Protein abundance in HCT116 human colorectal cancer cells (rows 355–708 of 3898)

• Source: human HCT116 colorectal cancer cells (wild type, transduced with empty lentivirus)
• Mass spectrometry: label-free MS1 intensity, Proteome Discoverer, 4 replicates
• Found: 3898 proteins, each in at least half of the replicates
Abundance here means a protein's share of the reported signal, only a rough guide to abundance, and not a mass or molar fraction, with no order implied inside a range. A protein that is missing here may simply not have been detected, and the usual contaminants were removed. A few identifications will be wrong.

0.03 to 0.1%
Gene name	Accession	Protein name
AARS1	P49588	Alanine--tRNA ligase, cytoplasmic
ABCF1	Q8NE71	ATP-binding cassette sub-family F member 1
ACADVL	P49748	Very long-chain specific acyl-CoA dehydrogenase, mitochondrial
ACAT1	P24752	Acetyl-CoA acetyltransferase, mitochondrial
ACO2	Q99798	Aconitate hydratase, mitochondrial
ACOT7	O00154	Cytosolic acyl coenzyme A thioester hydrolase
ADH5	P11766	Alcohol dehydrogenase class-3
AHSA1	O95433	Activator of 90 kDa heat shock protein ATPase homolog 1
AIMP1	Q12904	Aminoacyl tRNA synthase complex-interacting multifunctional protein 1
AK2	P54819	Adenylate kinase 2, mitochondrial
ANP32E	Q9BTT0	Acidic leucine-rich nuclear phosphoprotein 32 family member E
ANXA4	P09525	Annexin A4
AP2B1	P63010	AP-2 complex subunit beta
APEH	P13798	Acylamino-acid-releasing enzyme
APEX1	P27695	DNA repair nuclease/redox regulator APEX1
APRT	P07741	Adenine phosphoribosyltransferase
ARF3	P61204	ADP-ribosylation factor 3
ASPH	Q12797	Aspartyl/asparaginyl beta-hydroxylase
ATP5PO	P48047	ATP synthase peripheral stalk subunit OSCP, mitochondrial
BZW1	Q7L1Q6	eIF5-mimic protein 2
CALU	O43852	Calumenin
CAPN2	P17655	Calpain-2 catalytic subunit
CAPZA1	P52907	F-actin-capping protein subunit alpha-1
CAPZB	P47756	F-actin-capping protein subunit beta
CCAR2	Q8N163	Cell cycle and apoptosis regulator protein 2
CHORDC1	Q9UHD1	Cysteine and histidine-rich domain-containing protein 1
COPA	P53621	Coatomer subunit alpha
COPB2	P35606	Coatomer subunit beta'
COTL1	Q14019	Coactosin-like protein
COX4I1	P13073	Cytochrome c oxidase subunit 4 isoform 1, mitochondrial
CPNE3	O75131	Copine-3
CRABP2	P29373	Cellular retinoic acid-binding protein 2
CS	O75390	Citrate synthase, mitochondrial
CSDE1	O75534	Cold shock domain-containing protein E1
DDOST	P39656	Dolichyl-diphosphooligosaccharide--protein glycosyltransferase 48 kDa subunit
DDX1	Q92499	ATP-dependent RNA helicase DDX1
DDX42	Q86XP3	ATP-dependent RNA helicase DDX42
DDX46	Q7L014	Probable ATP-dependent RNA helicase DDX46
DIAPH1	O60610	Protein diaphanous homolog 1
DNAJA2	O60884	DnaJ homolog subfamily A member 2
DSP	P15924	Desmoplakin
EIF1	P41567	Eukaryotic translation initiation factor 1
EIF2S2	P20042	Eukaryotic translation initiation factor 2 subunit 2
EIF3D	O15371	Eukaryotic translation initiation factor 3 subunit D
EIF3E	P60228	Eukaryotic translation initiation factor 3 subunit E
EIF3F	O00303	Eukaryotic translation initiation factor 3 subunit F
EIF3G	O75821	Eukaryotic translation initiation factor 3 subunit G
EIF3I	Q13347	Eukaryotic translation initiation factor 3 subunit I
EIF3L	Q9Y262	Eukaryotic translation initiation factor 3 subunit L
EIF3M	Q7L2H7	Eukaryotic translation initiation factor 3 subunit M
EIF4H	Q15056	Eukaryotic translation initiation factor 4H
EIF5B	O60841	Eukaryotic translation initiation factor 5B
EPCAM	P16422	Epithelial cell adhesion molecule
ESD	P10768	S-formylglutathione hydrolase
ETF1	P62495	Eukaryotic peptide chain release factor subunit 1
FARSA	Q9Y285	Phenylalanine--tRNA ligase alpha subunit
FH	P07954	Fumarate hydratase, mitochondrial
FTSJ3	Q8IY81	pre-rRNA 2'-O-ribose RNA methyltransferase FTSJ3
FUBP1	Q96AE4	Far upstream element-binding protein 1
FUS	P35637	RNA-binding protein FUS
GANAB	Q14697	Neutral alpha-glucosidase AB
GARS1	P41250	Glycine--tRNA ligase
GFPT1	Q06210	Glutamine--fructose-6-phosphate aminotransferase [isomerizing] 1
GLG1	Q92896	Golgi apparatus protein 1
GMPS	P49915	GMP synthase [glutamine-hydrolyzing]
GOT1	P17174	Aspartate aminotransferase, cytoplasmic
GRSF1	Q12849	G-rich sequence factor 1
GSN	P06396	Gelsolin
GSTO1	P78417	Glutathione S-transferase omega-1
HADHA	P40939	Trifunctional enzyme subunit alpha, mitochondrial
HARS1	P12081	Histidine--tRNA ligase, cytoplasmic
HDHD5	Q9BXW7	Haloacid dehalogenase-like hydrolase domain-containing 5
HDLBP	Q00341	Vigilin
HNRNPA0	Q13151	Heterogeneous nuclear ribonucleoprotein A0
HNRNPDL	O14979	Heterogeneous nuclear ribonucleoprotein D-like
HSPE1	P61604	10 kDa heat shock protein, mitochondrial
HSPE1-MOB4	S4R3N1	HSPE1-MOB4 readthrough
IMMT	Q16891	MICOS complex subunit MIC60
ISYNA1	Q9NPH2	Inositol-3-phosphate synthase 1
ITGB1	P05556	Integrin beta-1
ITGB4	P16144	Integrin beta-4
KARS1	Q15046	Lysine--tRNA ligase
KHDRBS1	Q07666	KH domain-containing, RNA-binding, signal transduction-associated protein 1
KHSRP	Q92945	Far upstream element-binding protein 2
KIF5B	P33176	Kinesin-1 heavy chain
LETM1	O95202	Mitochondrial proton/calcium exchanger protein
LIMA1	Q9UHB6	LIM domain and actin-binding protein 1
LONP1	P36776	Lon protease homolog, mitochondrial
MACROH2A1	O75367	Core histone macro-H2A.1
MAPRE1	Q15691	Microtubule-associated protein RP/EB family member 1
MAT2A	P31153	S-adenosylmethionine synthase isoform type-2
MATR3	P43243	Matrin-3
MCM5	P33992	DNA replication licensing factor MCM5
MDH1	P40925	Malate dehydrogenase, cytoplasmic
MRPL12	P52815	Large ribosomal subunit protein bL12m
MSN	P26038	Moesin
MVP	Q14764	Major vault protein
MYBBP1A	Q9BQG0	Myb-binding protein 1A
MYH10	P35580	Myosin-10
MYL12B	O14950	Myosin regulatory light chain 12B
MYL6	P60660	Myosin light polypeptide 6
NAMPT	P43490	Nicotinamide phosphoribosyltransferase
NARS1	O43776	Asparagine--tRNA ligase, cytoplasmic
NAT10	Q9H0A0	RNA cytidine acetyltransferase
NOP56	O00567	Nucleolar protein 56
NUDC	Q9Y266	Nuclear migration protein nudC
OAT	P04181	Ornithine aminotransferase, mitochondrial
OLA1	Q9NTK5	Obg-like ATPase 1
PDCD11	Q14690	Protein RRP5 homolog
PHGDH	O43175	D-3-phosphoglycerate dehydrogenase
POLR2E	P19388	DNA-directed RNA polymerases I, II, and III subunit RPABC1
PPM1G	O15355	Protein phosphatase 1G
PRDX3	P30048	Thioredoxin-dependent peroxide reductase, mitochondrial
PRMT5	O14744	Protein arginine N-methyltransferase 5
PSMA4	P25789	Proteasome subunit alpha type-4
PSMB7	Q99436	Proteasome subunit beta type-7
PSMC3	P17980	26S proteasome regulatory subunit 6A
PSMC5	P62195	26S proteasome regulatory subunit 8
PSMD11	O00231	26S proteasome non-ATPase regulatory subunit 11
PSMD12	O00232	26S proteasome non-ATPase regulatory subunit 12
PSMD13	Q9UNM6	26S proteasome non-ATPase regulatory subunit 13
PSMD3	O43242	26S proteasome non-ATPase regulatory subunit 3
PSME1	Q06323	Proteasome activator complex subunit 1
PSME2	Q9UL46	Proteasome activator complex subunit 2
PSME3	P61289	Proteasome activator complex subunit 3
PUF60	Q9UHX1	Poly(U)-binding-splicing factor PUF60
PYCR1	P32322	Pyrroline-5-carboxylate reductase 1, mitochondrial
QARS1	P47897	Glutamine--tRNA ligase
RAB1B	Q9H0U4	Ras-related protein Rab-1B
RAD23B	P54727	UV excision repair protein RAD23 homolog B
RALA	P11233	Ras-related protein Ral-A
RANGAP1	P46060	Ran GTPase-activating protein 1
RCC1	P18754	Regulator of chromosome condensation
RCN1	Q15293	Reticulocalbin-1
RPA1	P27694	Replication protein A 70 kDa DNA-binding subunit
RPL13	P26373	Large ribosomal subunit protein eL13
RPL21	P46778	Large ribosomal subunit protein eL21
RPL24	P83731	Large ribosomal subunit protein eL24
RPL27A	P46776	Large ribosomal subunit protein uL15
RPL32	P62910	Large ribosomal subunit protein eL32
RPL8	P62917	Large ribosomal subunit protein uL2
RPS15	P62841	Small ribosomal subunit protein uS19
RPS18	P62269	Small ribosomal subunit protein uS13
RPS21	P63220	Small ribosomal subunit protein eS21
RPS23	P62266	Small ribosomal subunit protein uS12
RPS24	P62847	Small ribosomal subunit protein eS24
RPS25	P62851	Small ribosomal subunit protein eS25
RPS27	P42677	Small ribosomal subunit protein eS27
RRBP1	Q9P2E9	Ribosome-binding protein 1
RRM1	P23921	Ribonucleoside-diphosphate reductase large subunit
RRM2	P31350	Ribonucleoside-diphosphate reductase subunit M2
RRP12	Q5JTH9	RRP12-like protein
RSL1D1	O76021	Ribosomal L1 domain-containing protein 1
RTCB	Q9Y3I0	RNA-splicing ligase RtcB homolog
SAFB	Q15424	Scaffold attachment factor B1
SARS1	P49591	Serine--tRNA ligase, cytoplasmic
SEPTIN2	Q15019	Septin-2
SEPTIN9	Q9UHD8	Septin-9
SERPINH1	P50454	Serpin H1
SF3A1	Q15459	Splicing factor 3A subunit 1
SF3B3	Q15393	Splicing factor 3B subunit 3
SGTA	O43765	Small glutamine-rich tetratricopeptide repeat-containing protein alpha
SKP1	P63208	S-phase kinase-associated protein 1
SMS	P52788	Spermine synthase
SNRPD1	P62314	Small nuclear ribonucleoprotein Sm D1
SNRPD2	P62316	Small nuclear ribonucleoprotein Sm D2
SPTBN1	Q01082	Spectrin beta chain, non-erythrocytic 1
SRSF1	Q07955	Serine/arginine-rich splicing factor 1
SRSF2	Q01130	Serine/arginine-rich splicing factor 2
SRSF7	Q16629	Serine/arginine-rich splicing factor 7
SSB	P05455	Lupus La protein
SSRP1	Q08945	FACT complex subunit SSRP1
STMN1	P16949	Stathmin
STOML2	Q9UJZ1	Stomatin-like protein 2, mitochondrial
STRAP	Q9Y3F4	Serine-threonine kinase receptor-associated protein
TAGLN2	P37802	Transgelin-2
TALDO1	P37837	Transaldolase
TNPO1	Q92973	Transportin-1
TOP1	P11387	DNA topoisomerase 1
TPD52L2	O43399	Tumor protein D54
TPM3	P06753	Tropomyosin alpha-3 chain
TPR	P12270	Nucleoprotein TPR
U2AF2	P26368	Splicing factor U2AF 65 kDa subunit
UBE2L3	P68036	Ubiquitin-conjugating enzyme E2 L3
UPF3B	Q9BZI7	Regulator of nonsense transcripts 3B
UQCRC2	P22695	Cytochrome b-c1 complex subunit 2, mitochondrial
USP5	P45974	Ubiquitin carboxyl-terminal hydrolase 5
USP7	Q93009	Ubiquitin carboxyl-terminal hydrolase 7
VAT1	Q99536	Synaptic vesicle membrane protein VAT-1 homolog
VDAC2	P45880	Non-selective voltage-gated ion channel VDAC2
YARS1	P54577	Tyrosine--tRNA ligase, cytoplasmic
YWHAH	Q04917	14-3-3 protein eta

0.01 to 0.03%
Gene	Accession	Name
ACTR1A	P61163	Alpha-centractin
ACTR2	P61160	Actin-related protein 2
ACTR3	P61158	Actin-related protein 3
ANXA11	P50995	Annexin A11
AP1B1	Q10567	AP-1 complex subunit beta-1
API5	Q9BZZ5	Apoptosis inhibitor 5
ARHGAP18	Q8N392	Rho GTPase-activating protein 18
ASNS	P08243	Asparagine synthetase [glutamine-hydrolyzing]
ATP5PD	O75947	ATP synthase peripheral stalk subunit d, mitochondrial
BLVRB	P30043	Flavin reductase (NADPH)
BOLA2	Q9H3K6	BolA-like protein 2
BOP1	Q14137	Ribosome biogenesis protein BOP1
BUB3	O43684	Mitotic checkpoint protein BUB3
CACYBP	Q9HB71	Calcyclin-binding protein
CAPN1	P07384	Calpain-1 catalytic subunit
CAPNS1	P04632	Calpain small subunit 1
CD44	P16070	CD44 antigen
CDC5L	Q99459	Cell division cycle 5-like protein
CDK1	P06493	Cyclin-dependent kinase 1
CDV3	Q9UKY7	Protein CDV3 homolog
CKAP5	Q14008	Cytoskeleton-associated protein 5
CLPB	Q9H078	Mitochondrial disaggregase
CSTB	P04080	Cystatin-B
CTNNB1	P35222	Catenin beta-1
CTTN	Q14247	Src substrate cortactin
CYB5R3	P00387	NADH-cytochrome b5 reductase 3
CYC1	P08574	Cytochrome c1, heme protein, mitochondrial
CYRIB	Q9NUQ9	CYFIP-related Rac1 interactor B
DBI	P07108	Acyl-CoA-binding protein
DCTN2	Q13561	Dynactin subunit 2
DDX19A	Q9NUU7	ATP-dependent RNA helicase DDX19A
DDX24	Q9GZR7	ATP-dependent RNA helicase DDX24
DEK	P35659	Protein DEK
DHX30	Q7L2E3	ATP-dependent RNA helicase DHX30
DLAT	P10515	Dihydrolipoyllysine-residue acetyltransferase component of pyruvate dehydrogenase complex, mitochondrial
DLD	P09622	Dihydrolipoyl dehydrogenase, mitochondrial
DNAJB1	P25685	DnaJ homolog subfamily B member 1
DNMT1	P26358	DNA (cytosine-5)-methyltransferase 1
DYNLL1	P63167	Dynein light chain 1, cytoplasmic
EHD1	Q9H4M9	EH domain-containing protein 1
EIF3H	O15372	Eukaryotic translation initiation factor 3 subunit H
EIF4G2	P78344	Eukaryotic translation initiation factor 4 gamma 2
ELAC2	Q9BQ52	Zinc phosphodiesterase ELAC protein 2
EPPK1	P58107	Epiplakin
ETFA	P13804	Electron transfer flavoprotein subunit alpha, mitochondrial
ETFB	P38117	Electron transfer flavoprotein subunit beta
FARSB	Q9NSD9	Phenylalanine--tRNA ligase beta subunit
FBL	P22087	rRNA 2'-O-methyltransferase fibrillarin
FBXO2	Q9UK22	F-box only protein 2
FXR1	P51114	RNA-binding protein FXR1
G6PD	P11413	Glucose-6-phosphate 1-dehydrogenase
GDI1	P31150	Rab GDP dissociation inhibitor alpha
GEMIN5	Q8TEQ6	Gem-associated protein 5
GLUD1	P00367	Glutamate dehydrogenase 1, mitochondrial
GNB1	P62873	Guanine nucleotide-binding protein G(I)/G(S)/G(T) subunit beta-1
GNB2	P62879	Guanine nucleotide-binding protein G(I)/G(S)/G(T) subunit beta-2
GNL1	P36915	Guanine nucleotide-binding protein-like 1
GOT2	P00505	Aspartate aminotransferase, mitochondrial
GRHPR	Q9UBQ7	Glyoxylate reductase/hydroxypyruvate reductase
GRPEL1	Q9HAV7	GrpE protein homolog 1, mitochondrial
GSPT1	P15170	Eukaryotic peptide chain release factor GTP-binding subunit ERF3A
GTF2H2	Q13888	General transcription factor IIH subunit 2
GTF2I	P78347	General transcription factor II-I
GTPBP4	Q9BZE4	GTP-binding protein 4
H2BC18	Q5QNW6	Histone H2B type 2-F
H3BN98	H3BN98	40S ribosomal protein S15a
HEATR1	Q9H583	HEAT repeat-containing protein 1
HINT1	P49773	Adenosine 5'-monophosphoramidase HINT1
HK2	P52789	Hexokinase-2
HNRNPUL2-BSCL2	H3BQZ7	Heterogeneous nuclear ribonucleoprotein U-like protein 2
HSD17B4	P51659	Peroxisomal multifunctional enzyme type 2
IGF2BP3	O00425	Insulin-like growth factor 2 mRNA-binding protein 3
IPO7	O95373	Importin-7
ISG15	P05161	Ubiquitin-like protein ISG15
JUP	P14923	Junction plakoglobin
KTN1	Q86UP2	Kinectin
LAP3	P28838	Cytosol aminopeptidase
MAGEB2	O15479	Melanoma-associated antigen B2
MARS1	P56192	Methionine--tRNA ligase, cytoplasmic
MCMBP	Q9BTE3	Mini-chromosome maintenance complex-binding protein
MLF2	Q15773	Myeloid leukemia factor 2
MT-CO2	P00403	Cytochrome c oxidase subunit 2
MYH14	Q7Z406	Myosin-14
NAA15	Q9BXJ9	N-alpha-acetyltransferase 15, NatA auxiliary subunit
NDUFS1	P28331	NADH-ubiquinone oxidoreductase 75 kDa subunit, mitochondrial
NOP2	P46087	28S rRNA (cytosine(4447)-C(5))-methyltransferase
NPM3	O75607	Nucleoplasmin-3
NSF	P46459	Vesicle-fusing ATPase
NSFL1C	Q9UNZ2	NSFL1 cofactor p47
NSUN2	Q08J23	RNA cytosine C(5)-methyltransferase NSUN2
NUDT5	Q9UKK9	ADP-sugar pyrophosphatase
NUP155	O75694	Nuclear pore complex protein Nup155
NUP93	Q8N1F7	Nuclear pore complex protein Nup93
NUTF2	P61970	Nuclear transport factor 2
PLS1	Q14651	Plastin-1
PNP	P00491	Purine nucleoside phosphorylase
PPIL3	Q9H2H8	Peptidyl-prolyl cis-trans isomerase-like 3
PPP2CB	P62714	Serine/threonine-protein phosphatase 2A catalytic subunit beta isoform
PREP	P48147	Prolyl endopeptidase
PRKAR1A	P10644	cAMP-dependent protein kinase type I-alpha regulatory subunit
PSMA2	P25787	Proteasome subunit alpha type-2
PSMA6	P60900	Proteasome subunit alpha type-6
PSMB1	P20618	Proteasome subunit beta type-1
PSMB4	P28070	Proteasome subunit beta type-4
PSMC6	P62333	26S proteasome regulatory subunit 10B
PSMD14	O00487	26S proteasome non-ATPase regulatory subunit 14
PSMD7	P51665	26S proteasome non-ATPase regulatory subunit 7
PYGB	P11216	Glycogen phosphorylase, brain form
RAB11B	Q15907	Ras-related protein Rab-11B
RANBP2	P49792	E3 SUMO-protein ligase RanBP2
RBBP7	Q16576	Histone-binding protein RBBP7
RBM25	P49756	RNA-binding protein 25
RBMX	P38159	RNA-binding motif protein, X chromosome
RCC2	Q9P258	Protein RCC2
RCN2	Q14257	Reticulocalbin-2
RHOA	P61586	Transforming protein RhoA
RHOC	P08134	Rho-related GTP-binding protein RhoC
RPA2	P15927	Replication protein A 32 kDa subunit
RPL11	P62913	Large ribosomal subunit protein uL5
RPL13A	P40429	Large ribosomal subunit protein uL13
RPL18A	Q02543	Large ribosomal subunit protein eL20
RPL19	P84098	Large ribosomal subunit protein eL19
RPL31	P62899	Large ribosomal subunit protein eL31
RPL36	Q9Y3U8	Large ribosomal subunit protein eL36
RPS10	P46783	Small ribosomal subunit protein eS10
RPS19	P39019	Small ribosomal subunit protein eS19
RPS26	P62854	Small ribosomal subunit protein eS26
SERPINB1	P30740	Leukocyte elastase inhibitor
SF1	Q15637	Splicing factor 1
SF3A3	Q12874	Splicing factor 3A subunit 3
SHTN1	A0MZ66	Shootin-1
SLC25A3	Q00325	Solute carrier family 25 member 3
SNRPD3	P62318	Small nuclear ribonucleoprotein Sm D3
SORD	Q00796	Sorbitol dehydrogenase
SP3	Q02447	Transcription factor Sp3
SRM	P19623	Spermidine synthase
STAT1	P42224	Signal transducer and activator of transcription 1-alpha/beta
SUB1	P53999	Activated RNA polymerase II transcriptional coactivator p15
TFG	Q92734	Protein TFG
TKFC	Q3LXA3	Triokinase/FMN cyclase
TMED10	P49755	Transmembrane emp24 domain-containing protein 10
TOMM40	O96008	Mitochondrial import receptor subunit TOM40 homolog
TRIM25	Q14258	E3 ubiquitin/ISG15 ligase TRIM25
TRIP6	Q15654	Thyroid receptor-interacting protein 6
TTLL12	Q14166	Tubulin--tyrosine ligase-like protein 12
TUBA4A	P68366	Tubulin alpha-4A chain
TUBB4A	P04350	Tubulin beta-4A chain
TUBB6	Q9BUF5	Tubulin beta-6 chain
TWF2	Q6IBS0	Twinfilin-2
TXNDC5	Q8NBS9	Thioredoxin domain-containing protein 5
TXNL1	O43396	Thioredoxin-like protein 1
UBAP2L	Q14157	Ubiquitin-associated protein 2-like
UBE2K	P61086	Ubiquitin-conjugating enzyme E2 K
UBE2N	P61088	Ubiquitin-conjugating enzyme E2 N
UGGT1	Q9NYU2	UDP-glucose:glycoprotein glucosyltransferase 1
UQCRFS1	P47985	Cytochrome b-c1 complex subunit Rieske, mitochondrial
UQCRH	P07919	Cytochrome b-c1 complex subunit 6, mitochondrial
USO1	O60763	General vesicular transport factor p115
VPS35	Q96QK1	Vacuolar protein sorting-associated protein 35
WARS1	P23381	Tryptophan--tRNA ligase, cytoplasmic
XRN2	Q9H0D6	5'-3' exoribonuclease 2
YBX1	P67809	Y-box-binding protein 1